nth Endonuclease III, Pseudomonas aeruginosa

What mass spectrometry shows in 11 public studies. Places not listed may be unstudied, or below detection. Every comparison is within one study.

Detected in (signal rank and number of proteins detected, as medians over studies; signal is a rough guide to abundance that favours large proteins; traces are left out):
  cultured cells (Pseudomonas aeruginosa with Pseudomonas phage WCHPA-P1): #880 of 3400 (1 study)
  cultured cells (Pseudomonas aeruginosa with Pseudomonas phage phiKZ): #1600 of 3300 (1 study)
  cultured cells: #1800 of 3000 (9 studies, middle half 1500 to 1800)

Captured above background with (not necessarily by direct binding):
  probe-labelled, biotin-enriched proteins from Pseudomonas aeruginosa PAO1 cells; heme probe IW39 vs DMSO, cells grown in LB medium: 2.5-fold (n=4)
  probe-labelled, biotin-enriched proteins from Pseudomonas aeruginosa PAO1 cells; heme probe IW28 vs DMSO: 2.8-fold (n=4)